**At2g04865 Protein MAIN-LIKE 2 in Arabidopsis thaliana**

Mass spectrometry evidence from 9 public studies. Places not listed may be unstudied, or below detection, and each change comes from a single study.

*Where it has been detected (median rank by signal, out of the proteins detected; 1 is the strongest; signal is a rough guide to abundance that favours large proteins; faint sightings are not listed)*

root | #2700 of 7600 (3 studies, 1800 to 3100)
cell suspension culture | #2900 of 4800 (1 study)
seedling | #3200 of 5800 (1 study)
shoot | #3200 of 6100 (2 studies, 3100 to 3400)
seed | #4100 of 7800 (1 study)
whole plant | #5900 of 10000 (1 study)

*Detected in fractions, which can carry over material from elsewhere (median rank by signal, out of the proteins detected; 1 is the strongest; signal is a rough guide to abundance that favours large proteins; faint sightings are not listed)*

inflorescence, nuclei-enriched extract | #880 of 3200 (1 study)

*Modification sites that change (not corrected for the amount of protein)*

S629 and/or S632 phosphorylation (F4IFD0): phosphate vs phosphate-starved — Arabidopsis thaliana suspension cell cultures — 2.5-fold lower (n=4)